Danio rerio Clusterin (clu)

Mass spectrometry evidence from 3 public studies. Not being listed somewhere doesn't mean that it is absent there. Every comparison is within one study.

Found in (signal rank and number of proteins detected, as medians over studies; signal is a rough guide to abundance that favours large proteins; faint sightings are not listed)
  larval trunk — rank 610 of 5700 (1 study)
  PAC2 cells — rank 1800 of 6400 (1 study)
  sperm — rank 2900 of 4700 (1 study)

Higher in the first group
  zebrafish PAC2 embryonic cell line cultured cells | day 14 (stationary phase) vs day 8 (exponential phase) | 1.5x (n=4)
  zebrafish PAC2 embryonic cell line cultured cells | day 28 (late stationary phase) vs day 4 (early exponential phase) | 1.7x (n=3)